## XPNPEP1 Uncharacterized protein, Macaca fascicularis [A0A2K5UNK8]

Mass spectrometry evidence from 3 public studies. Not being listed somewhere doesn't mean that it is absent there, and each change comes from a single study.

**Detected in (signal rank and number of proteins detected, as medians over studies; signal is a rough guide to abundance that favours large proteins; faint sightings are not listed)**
* sperm — #490 of 1500 (1 study)
* liver — #1400 of 4300 (1 study)

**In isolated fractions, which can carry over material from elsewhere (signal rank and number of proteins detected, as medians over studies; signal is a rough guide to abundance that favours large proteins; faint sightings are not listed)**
* cerebral cortex, synaptosomes — #1800 of 7900 (1 study)